**Saccharomyces cerevisiae RNA polymerase II subunit A C-terminal domain phosphatase (FCP1)**

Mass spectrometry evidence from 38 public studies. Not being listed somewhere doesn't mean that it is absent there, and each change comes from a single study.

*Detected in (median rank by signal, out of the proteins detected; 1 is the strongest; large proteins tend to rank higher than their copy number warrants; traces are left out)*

  cultured cells — rank 1900 of 3800 (36 studies, middle half 1700 to 2300)
  meiotic cells — rank 1700 of 2600 (1 study)

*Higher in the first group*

  Zeocin vs untreated, in wild-type cells — chromatin fraction of alpha-factor G1-arrested Saccharomyces cerevisiae cells — 1.4× (n=3)

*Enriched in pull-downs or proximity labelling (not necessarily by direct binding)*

  GFP-Sgt1 pull-down vs GFP alone, at 30 °C — anti-GFP pull-downs from Saccharomyces cerevisiae cells expressing GFP or GFP-Sgt1 — 2.8× (n=4)